Pseudomonas putida PP_2486, NADH-dependent flavin oxidoreductase, Oye family

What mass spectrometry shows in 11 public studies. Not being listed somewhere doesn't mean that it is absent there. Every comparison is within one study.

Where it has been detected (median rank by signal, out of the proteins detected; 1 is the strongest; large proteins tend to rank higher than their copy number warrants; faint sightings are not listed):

- cultured cells; #990 of 2100 (9 studies, middle half 900 to 1100)

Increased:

- isoprenol vs no isoprenol — Pseudomonas putida KT2440 strain HGL0638 cultured in M9 glucose medium — 1.8-fold (n=3)
- isoprenol vs no isoprenol — Pseudomonas putida KT2440 strain HGL0640 cultured in M9 glucose medium — 1.5-fold (n=3)
- 0.5 uM PQQ vs DMSO, start-phase culture — Pseudomonas putida KT2440 cells — 3-fold (n=4)
- 50 uM PQQ vs DMSO, start-phase culture — Pseudomonas putida KT2440 cells — 5.4-fold (n=4)

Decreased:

- acetate vs glucose as carbon source — Pseudomonas putida KT2440 wild-type strain cultures — 2.9-fold (n=3)
- 48 h vs 8 h in tubes — Pseudomonas putida KT2440 engineered strain 2595 — 1.6-fold (n=3)
- gacA E197K and fabB L77P double mutant vs parental strain, both grown in 100 mM acetate — genome-reduced Pseudomonas putida KT2440 SEM1.4 cells grown on acetate minimal medium — 3.7-fold (n=4)